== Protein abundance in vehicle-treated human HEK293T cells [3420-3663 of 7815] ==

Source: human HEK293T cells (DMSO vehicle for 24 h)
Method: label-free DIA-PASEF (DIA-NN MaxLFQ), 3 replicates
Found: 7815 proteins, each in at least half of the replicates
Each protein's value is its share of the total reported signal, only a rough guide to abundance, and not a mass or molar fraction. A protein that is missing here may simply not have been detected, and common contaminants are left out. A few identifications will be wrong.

PPP2R5A (Serine/threonine-protein phosphatase 2A 56 kDa regulatory subunit alpha isoform) [Q15172]: 45 ppm; FHOD1 (FH1/FH2 domain-containing protein 1) [Q9Y613]: 45 ppm; ANO10 (Anoctamin-10) [Q9NW15]: 45 ppm; CNOT4 (CCR4-NOT transcription complex subunit 4) [O95628]: 45 ppm; TES (Testin) [Q9UGI8]: 45 ppm; ABCB7 (Iron-sulfur clusters transporter ABCB7, mitochondrial) [O75027]: 45 ppm; RPP25L (Ribonuclease P protein subunit p25-like protein) [Q8N5L8]: 45 ppm; ACBD6 (Acyl-CoA-binding domain-containing protein 6) [Q9BR61]: 45 ppm; SQSTM1 (Sequestosome-1) [Q13501]: 45 ppm; ITPR3 (Inositol 1,4,5-trisphosphate-gated calcium channel ITPR3) [Q14573]: 45 ppm; SNCA (Alpha-synuclein) [P37840]: 45 ppm; FARP2 (FERM, ARHGEF and pleckstrin domain-containing protein 2) [O94887]: 45 ppm; MAPKAPK2 (MAP kinase-activated protein kinase 2) [P49137]: 45 ppm; MORF4L2 (Mortality factor 4-like protein 2) [Q15014]: 45 ppm; TDP1 (Tyrosyl-DNA phosphodiesterase 1) [Q9NUW8]: 45 ppm; METTL15 (12S rRNA N(4)-cytidine methyltransferase METTL15) [A6NJ78]: 45 ppm; PTPN13 (Tyrosine-protein phosphatase non-receptor type 13) [Q12923]: 45 ppm; ATP8A1 (Phospholipid-transporting ATPase IA) [Q9Y2Q0]: 45 ppm; ANKLE2 (Ankyrin repeat and LEM domain-containing protein 2) [Q86XL3]: 45 ppm; NAT14 (Probable N-acetyltransferase 14) [Q8WUY8]: 45 ppm; MACROD1 (ADP-ribose glycohydrolase MACROD1) [Q9BQ69]: 45 ppm; SMAD3 (Mothers against decapentaplegic homolog 3) [P84022]: 45 ppm; TTC39C (Tetratricopeptide repeat protein 39C) [Q8N584]: 45 ppm; CAPN7 (Calpain-7) [Q9Y6W3]: 45 ppm.
RNF138 (E3 ubiquitin-protein ligase RNF138) [Q8WVD3]: 45 ppm; MTO1 (5-taurinomethyluridine-[tRNA] synthase subunit MTO1, mitochondrial) [Q9Y2Z2]: 45 ppm; VPS33B (Vacuolar protein sorting-associated protein 33B) [Q9H267]: 45 ppm; MTG1 (Mitochondrial ribosome-associated GTPase 1) [Q9BT17]: 45 ppm; EIF4G3 (Eukaryotic translation initiation factor 4 gamma 3) [O43432]: 45 ppm; EFNB1 (Ephrin-B1) [P98172]: 44 ppm; DNMT3B (DNA (cytosine-5)-methyltransferase 3B) [Q9UBC3]: 44 ppm; CDC42BPB (Serine/threonine-protein kinase MRCK beta) [Q9Y5S2]: 44 ppm; TRAPPC6A (Trafficking protein particle complex subunit 6A) [O75865]: 44 ppm; CRK (Adapter molecule crk) [P46108]: 44 ppm; DHX34 (Probable ATP-dependent RNA helicase DHX34) [Q14147]: 44 ppm; TRIP4 (Activating signal cointegrator 1) [Q15650]: 44 ppm; MAN2A1 (Alpha-mannosidase 2) [Q16706]: 44 ppm; SMG1 (Serine/threonine-protein kinase SMG1) [Q96Q15]: 44 ppm; TTC19 (Tetratricopeptide repeat protein 19, mitochondrial) [Q6DKK2]: 44 ppm; HECTD3 (E3 ubiquitin-protein ligase HECTD3) [Q5T447]: 44 ppm; CCDC93 (Coiled-coil domain-containing protein 93) [Q567U6]: 44 ppm; STAMBP (STAM-binding protein) [O95630]: 44 ppm; BUD31 (Protein BUD31 homolog) [P41223]: 44 ppm; PTGR2 (Prostaglandin reductase 2) [Q8N8N7]: 44 ppm; COMMD2 (COMM domain-containing protein 2) [Q86X83]: 44 ppm; PM20D2 (Xaa-Arg dipeptidase) [Q8IYS1]: 44 ppm; MFN2 (Mitofusin-2) [O95140]: 44 ppm; USP47 (Ubiquitin carboxyl-terminal hydrolase 47) [Q96K76]: 44 ppm.
ATP5MK (ATP synthase F(0) complex subunit k, mitochondrial) [Q96IX5]: 44 ppm; DNAJC16 (DnaJ homolog subfamily C member 16) [Q9Y2G8]: 44 ppm; MED16 (Mediator of RNA polymerase II transcription subunit 16) [Q9Y2X0]: 44 ppm; GNL3L (Guanine nucleotide-binding protein-like 3-like protein) [Q9NVN8]: 44 ppm; DESI1 (Desumoylating isopeptidase 1) [Q6ICB0]: 44 ppm; CNOT11 (CCR4-NOT transcription complex subunit 11) [Q9UKZ1]: 44 ppm; SLC29A1 (Equilibrative nucleoside transporter 1) [Q99808]: 44 ppm; EXOC8 (Exocyst complex component 8) [Q8IYI6]: 44 ppm; ABHD16A (Phosphatidylserine lipase ABHD16A) [O95870]: 44 ppm; ZNF598 (E3 ubiquitin-protein ligase ZNF598) [Q86UK7]: 44 ppm; DCTD (Deoxycytidylate deaminase) [P32321]: 44 ppm; ZC3H13 (Zinc finger CCCH domain-containing protein 13) [Q5T200]: 44 ppm; UBE2G1 (Ubiquitin-conjugating enzyme E2 G1) [P62253]: 44 ppm; RAB6B (Ras-related protein Rab-6B) [Q9NRW1]: 44 ppm; HERC2 (E3 ubiquitin-protein ligase HERC2) [O95714]: 44 ppm; RAD1 (Cell cycle checkpoint protein RAD1) [O60671]: 44 ppm; BRCC3 (Lys-63-specific deubiquitinase BRCC36) [P46736]: 43 ppm; HSPA12A (Heat shock 70 kDa protein 12A) [O43301]: 43 ppm; EYA3 (Protein phosphatase EYA3) [Q99504]: 43 ppm; PAXBP1 (PAX3- and PAX7-binding protein 1) [Q9Y5B6]: 43 ppm; TEFM (Transcription elongation factor, mitochondrial) [Q96QE5]: 43 ppm; INF2 (Inverted formin-2) [Q27J81]: 43 ppm; UBXN4 (UBX domain-containing protein 4) [Q92575]: 43 ppm; KATNA1 (Katanin p60 ATPase-containing subunit A1) [O75449]: 43 ppm.
PODXL (Podocalyxin) [O00592]: 43 ppm; NDUFS6 (NADH dehydrogenase [ubiquinone] iron-sulfur protein 6, mitochondrial) [O75380]: 43 ppm; DUSP3 (Dual specificity protein phosphatase 3) [P51452]: 43 ppm; NPC2 (NPC intracellular cholesterol transporter 2) [P61916]: 43 ppm; MGA (MAX gene-associated protein) [Q8IWI9]: 43 ppm; CERT1 (Ceramide transfer protein) [Q9Y5P4]: 43 ppm; DCUN1D1 (DCN1-like protein 1) [Q96GG9]: 43 ppm; AGAP3 (Arf-GAP with GTPase, ANK repeat and PH domain-containing protein 3) [Q96P47]: 43 ppm; KIF14 (Kinesin-like protein KIF14) [Q15058]: 43 ppm; TYSND1 (Peroxisomal leader peptide-processing protease) [Q2T9J0]: 43 ppm; ABCC4 (ATP-binding cassette sub-family C member 4) [O15439]: 43 ppm; SRGAP2 (SLIT-ROBO Rho GTPase-activating protein 2) [O75044]: 43 ppm; MIER1 (Mesoderm induction early response protein 1) [Q8N108]: 43 ppm; TERF2IP (Telomeric repeat-binding factor 2-interacting protein 1) [Q9NYB0]: 43 ppm; PALM2AKAP2 (PALM2-AKAP2 fusion protein) [Q9Y2D5]: 43 ppm; DDX55 (ATP-dependent RNA helicase DDX55) [Q8NHQ9]: 43 ppm; PIGO (GPI ethanolamine phosphate transferase 3, catalytic subunit) [Q8TEQ8]: 43 ppm; MTHFS (5-formyltetrahydrofolate cyclo-ligase) [P49914]: 43 ppm; FDX1 (Adrenodoxin, mitochondrial) [P10109]: 43 ppm; TTI2 (TELO2-interacting protein 2) [Q6NXR4]: 43 ppm; ALG12 (Dol-P-Man:Man(7)GlcNAc(2)-PP-Dol alpha-1,6-mannosyltransferase) [Q9BV10]: 43 ppm; BDH1 (D-beta-hydroxybutyrate dehydrogenase, mitochondrial) [Q02338]: 43 ppm; TMEM209 (Transmembrane protein 209) [Q96SK2]: 43 ppm; FHIT (Bis(5'-adenosyl)-triphosphatase) [P49789]: 43 ppm.
ITSN1 (Intersectin-1) [Q15811]: 43 ppm; RING1 (E3 ubiquitin-protein ligase RING1) [Q06587]: 43 ppm; TOM1L2 (TOM1-like protein 2) [Q6ZVM7]: 43 ppm; NSUN4 (5-cytosine rRNA methyltransferase NSUN4) [Q96CB9]: 43 ppm; ATPAF2 (ATP synthase mitochondrial F1 complex assembly factor 2) [Q8N5M1]: 43 ppm; RREB1 (Ras-responsive element-binding protein 1) [Q92766]: 43 ppm; MAP3K7 (Mitogen-activated protein kinase kinase kinase 7) [O43318]: 43 ppm; ACSS1 (Acetyl-coenzyme A synthetase 2-like, mitochondrial) [Q9NUB1]: 43 ppm; EXOC6B (Exocyst complex component 6B) [Q9Y2D4]: 43 ppm; HECA (Headcase protein homolog) [Q9UBI9]: 43 ppm; DIS3L2 (DIS3-like exonuclease 2) [Q8IYB7]: 43 ppm; SPECC1L (Cytospin-A) [Q69YQ0]: 43 ppm; CRAMP1 (Protein cramped-like) [Q96RY5]: 42 ppm; IRF3 (Interferon regulatory factor 3) [Q14653]: 42 ppm; HMGN5 (High mobility group nucleosome-binding domain-containing protein 5) [P82970]: 42 ppm; GGPS1 (Geranylgeranyl pyrophosphate synthase) [O95749]: 42 ppm; TRAPPC2/TRAPPC2B (Trafficking protein particle complex subunit 2) [P0DI81]: 42 ppm; HDAC8 (Histone deacetylase 8) [Q9BY41]: 42 ppm; PPHLN1 (Periphilin-1) [Q8NEY8]: 42 ppm; KMT2A (Histone-lysine N-methyltransferase 2A) [Q03164]: 42 ppm; APPL1 (DCC-interacting protein 13-alpha) [Q9UKG1]: 42 ppm; COX11 (Cytochrome c oxidase assembly protein COX11, mitochondrial) [Q9Y6N1]: 42 ppm; HAGH (Hydroxyacylglutathione hydrolase, mitochondrial) [Q16775]: 42 ppm; PATJ (InaD-like protein) [Q8NI35]: 42 ppm.
TLN2 (Talin-2) [Q9Y4G6]: 42 ppm; TOR1A (Torsin-1A) [O14656]: 42 ppm; AGTPBP1 (Cytosolic carboxypeptidase 1) [Q9UPW5]: 42 ppm; RSF1 (Remodeling and spacing factor 1) [Q96T23]: 42 ppm; TASOR2 (Protein TASOR 2) [Q5VWN6]: 42 ppm; LRRFIP1 (Leucine-rich repeat flightless-interacting protein 1) [Q32MZ4]: 42 ppm; NSD3 (Histone-lysine N-methyltransferase NSD3) [Q9BZ95]: 42 ppm; TRMT5 (tRNA (guanine(37)-N(1))-methyltransferase) [Q32P41]: 42 ppm; RPS6KA1 (Ribosomal protein S6 kinase alpha-1) [Q15418]: 42 ppm; TLE1 (Transducin-like enhancer protein 1) [Q04724]: 42 ppm; INCENP (Inner centromere protein) [Q9NQS7]: 42 ppm; FANCA (Fanconi anemia group A protein) [O15360]: 42 ppm; PCCB (Propionyl-CoA carboxylase beta chain, mitochondrial) [P05166]: 42 ppm; SGF29 (SAGA-associated factor 29) [Q96ES7]: 42 ppm; PLK1 (Serine/threonine-protein kinase PLK1) [P53350]: 42 ppm; ZNF148 (Zinc finger protein 148) [Q9UQR1]: 42 ppm; CDC42EP1 (Cdc42 effector protein 1) [Q00587]: 42 ppm; KBTBD6 (Kelch repeat and BTB domain-containing protein 6) [Q86V97]: 42 ppm; COQ6 (Ubiquinone biosynthesis monooxygenase COQ6, mitochondrial) [Q9Y2Z9]: 42 ppm; DYM (Dymeclin) [Q7RTS9]: 42 ppm; MGAT2 (Alpha-1,6-mannosyl-glycoprotein 2-beta-N-acetylglucosaminyltransferase) [Q10469]: 42 ppm; AACS (Acetoacetyl-CoA synthetase) [Q86V21]: 42 ppm; XRCC3 (DNA repair protein XRCC3) [O43542]: 42 ppm; TTC5 (Tetratricopeptide repeat protein 5) [Q8N0Z6]: 42 ppm.
TSC2 (Tuberin) [P49815]: 42 ppm; NLRX1 (NLR family member X1) [Q86UT6]: 42 ppm; BLOC1S1 (Biogenesis of lysosome-related organelles complex 1 subunit 1) [P78537]: 42 ppm; PHPT1 (14 kDa phosphohistidine phosphatase) [Q9NRX4]: 42 ppm; TONSL (Tonsoku-like protein) [Q96HA7]: 42 ppm; GALNT7 (N-acetylgalactosaminyltransferase 7) [Q86SF2]: 42 ppm; PRTFDC1 (Phosphoribosyltransferase domain-containing protein 1) [Q9NRG1]: 42 ppm; AVL9 (Late secretory pathway protein AVL9 homolog) [Q8NBF6]: 42 ppm; POLE2 (DNA polymerase epsilon subunit 2) [P56282]: 42 ppm; VARS2 (Valine--tRNA ligase, mitochondrial) [Q5ST30]: 42 ppm; SRFBP1 (Serum response factor-binding protein 1) [Q8NEF9]: 42 ppm; RNF114 (E3 ubiquitin-protein ligase RNF114) [Q9Y508]: 42 ppm; PGGT1B (Geranylgeranyl transferase type-1 subunit beta) [P53609]: 42 ppm; RNF40 (E3 ubiquitin-protein ligase BRE1B) [O75150]: 42 ppm; AFG2B (ATPase family gene 2 protein homolog B) [Q9BVQ7]: 41 ppm; RPS6KB1 (Ribosomal protein S6 kinase beta-1) [P23443]: 41 ppm; USE1 (Vesicle transport protein USE1) [Q9NZ43]: 41 ppm; SLC12A9 (Solute carrier family 12 member 9) [Q9BXP2]: 41 ppm; OVCA2 (Esterase OVCA2) [Q8WZ82]: 41 ppm; NSD2 (Histone-lysine N-methyltransferase NSD2) [O96028]: 41 ppm; ZNF335 (Zinc finger protein 335) [Q9H4Z2]: 41 ppm; ZNF503 (Zinc finger protein 503) [Q96F45]: 41 ppm; FBXW11 (F-box/WD repeat-containing protein 11) [Q9UKB1]: 41 ppm; ERCC2 (General transcription and DNA repair factor IIH helicase subunit XPD) [P18074]: 41 ppm.
MAP2K6 (Dual specificity mitogen-activated protein kinase kinase 6) [P52564]: 41 ppm; ATAD2 (ATPase family AAA domain-containing protein 2) [Q6PL18]: 41 ppm; SEC11C (Signal peptidase complex catalytic subunit SEC11C) [Q9BY50]: 41 ppm; BAIAP2L1 (BAR/IMD domain-containing adapter protein 2-like 1) [Q9UHR4]: 41 ppm; RBBP9 (Serine hydrolase RBBP9) [O75884]: 41 ppm; TK1 (Thymidine kinase, cytosolic) [P04183]: 41 ppm; AKAP17A (A-kinase anchor protein 17A) [Q02040]: 41 ppm; TRIO (Triple functional domain protein) [O75962]: 41 ppm; EP400 (E1A-binding protein p400) [Q96L91]: 41 ppm; WDR13 (WD repeat-containing protein 13) [Q9H1Z4]: 41 ppm; PLXNB2 (Plexin-B2) [O15031]: 41 ppm; ACSF3 (Malonate--CoA ligase ACSF3, mitochondrial) [Q4G176]: 41 ppm; TOR2A (Torsin-2A) [Q5JU69]: 41 ppm; RAB23 (Ras-related protein Rab-23) [Q9ULC3]: 41 ppm; STEEP1 (STING ER exit protein) [Q9H5V9]: 41 ppm; WIZ (Protein Wiz) [O95785]: 41 ppm; RSBN1 (Lysine-specific demethylase 9) [Q5VWQ0]: 41 ppm; CBR4 (3-oxoacyl-[acyl-carrier-protein] reductase) [Q8N4T8]: 41 ppm; NKIRAS2 (NF-kappa-B inhibitor-interacting Ras-like protein 2) [Q9NYR9]: 41 ppm; TMF1 (TATA element modulatory factor) [P82094]: 41 ppm; ZNHIT6 (Box C/D snoRNA protein 1) [Q9NWK9]: 41 ppm; MPRIP (Myosin phosphatase Rho-interacting protein) [Q6WCQ1]: 41 ppm; RBM33 (RNA-binding protein 33) [Q96EV2]: 41 ppm; PARD6B (Partitioning defective 6 homolog beta) [Q9BYG5]: 41 ppm.
TBC1D24 (TBC1 domain family member 24) [Q9ULP9]: 41 ppm; TVP23B (Golgi apparatus membrane protein TVP23 homolog B) [Q9NYZ1]: 41 ppm; TTF2 (Transcription termination factor 2) [Q9UNY4]: 41 ppm; REL (Proto-oncogene c-Rel) [Q04864]: 41 ppm; DPY19L1 (Protein C-mannosyl-transferase DPY19L1) [Q2PZI1]: 41 ppm; DNAJB12 (DnaJ homolog subfamily B member 12) [Q9NXW2]: 40 ppm; NDUFB10 (NADH dehydrogenase [ubiquinone] 1 beta subcomplex subunit 10) [O96000]: 40 ppm; DTWD2 (tRNA-uridine aminocarboxypropyltransferase 2) [Q8NBA8]: 40 ppm; KAT2A (Histone acetyltransferase KAT2A) [Q92830]: 40 ppm; RNASEH2B (Ribonuclease H2 subunit B) [Q5TBB1]: 40 ppm; MCU (Calcium uniporter protein, mitochondrial) [Q8NE86]: 40 ppm; LETMD1 (LETM1 domain-containing protein 1) [Q6P1Q0]: 40 ppm; PEX5 (Peroxisomal targeting signal 1 receptor) [P50542]: 40 ppm; MTERF4 (Transcription termination factor 4, mitochondrial) [Q7Z6M4]: 40 ppm; CMBL (Carboxymethylenebutenolidase homolog) [Q96DG6]: 40 ppm; TATDN3 (Deoxyribonuclease TATDN3) [Q17R31]: 40 ppm; ARFGEF2 (Brefeldin A-inhibited guanine nucleotide-exchange protein 2) [Q9Y6D5]: 40 ppm; PPM1A (Protein phosphatase 1A) [P35813]: 40 ppm; SNAP29 (Synaptosomal-associated protein 29) [O95721]: 40 ppm; FAM118B (Protein FAM118B) [Q9BPY3]: 40 ppm; SIRT2 (NAD-dependent protein deacetylase sirtuin-2) [Q8IXJ6]: 40 ppm; ADGRL2 (Adhesion G protein-coupled receptor L2) [O95490]: 40 ppm; ALG10/ALG10B (Dol-P-Glc:Glc(2)Man(9)GlcNAc(2)-PP-Dol alpha-1,2-glucosyltransferase) [Q5BKT4]: 40 ppm; SPPL2A (Signal peptide peptidase-like 2A) [Q8TCT8]: 40 ppm.
RWDD4 (RWD domain-containing protein 4) [Q6NW29]: 40 ppm; PHKG2 (Phosphorylase b kinase gamma catalytic chain, liver/testis isoform) [P15735]: 40 ppm; MICU2 (Calcium uptake protein 2, mitochondrial) [Q8IYU8]: 40 ppm; GUSB (Beta-glucuronidase) [P08236]: 40 ppm; NUDT9 (ADP-ribose pyrophosphatase, mitochondrial) [Q9BW91]: 40 ppm; TAF5L (TAF5-like RNA polymerase II p300/CBP-associated factor-associated factor 65 kDa subunit 5L) [O75529]: 40 ppm; MEN1 (Menin) [O00255]: 40 ppm; GTF2H4 (General transcription factor IIH subunit 4) [Q92759]: 40 ppm; MAGI1 (Membrane-associated guanylate kinase, WW and PDZ domain-containing protein 1) [Q96QZ7]: 40 ppm; TIMM29 (Mitochondrial import inner membrane translocase subunit Tim29) [Q9BSF4]: 40 ppm; MAP9 (Microtubule-associated protein 9) [Q49MG5]: 40 ppm; CDYL (Chromodomain Y-like protein) [Q9Y232]: 40 ppm; ABHD11 (sn-1-specific diacylglycerol lipase ABHD11) [Q8NFV4]: 40 ppm; CEP250 (Centrosome-associated protein CEP250) [Q9BV73]: 40 ppm; CHAF1A (Chromatin assembly factor 1 subunit A) [Q13111]: 40 ppm; SLC25A33 (Solute carrier family 25 member 33) [Q9BSK2]: 40 ppm; MED20 (Mediator of RNA polymerase II transcription subunit 20) [Q9H944]: 40 ppm; APOOL (MICOS complex subunit MIC27) [Q6UXV4]: 40 ppm; PDSS1 (All trans-polyprenyl-diphosphate synthase PDSS1) [Q5T2R2]: 40 ppm; KNL1 (Outer kinetochore KNL1 complex subunit KNL1) [Q8NG31]: 40 ppm; CTIF (CBP80/20-dependent translation initiation factor) [O43310]: 40 ppm; NUDT8 (Mitochondrial coenzyme A diphosphatase NUDT8) [Q8WV74]: 40 ppm; AGPAT1 (1-acyl-sn-glycerol-3-phosphate acyltransferase alpha) [Q99943]: 40 ppm; USP36 (Ubiquitin carboxyl-terminal hydrolase 36) [Q9P275]: 40 ppm.
TRIM32 (E3 ubiquitin-protein ligase TRIM32) [Q13049]: 39 ppm; SLC35B1 (Solute carrier family 35 member B1) [P78383]: 39 ppm; GRB10 (Growth factor receptor-bound protein 10) [Q13322]: 39 ppm; PUDP (Pseudouridine-5'-phosphatase) [Q08623]: 39 ppm.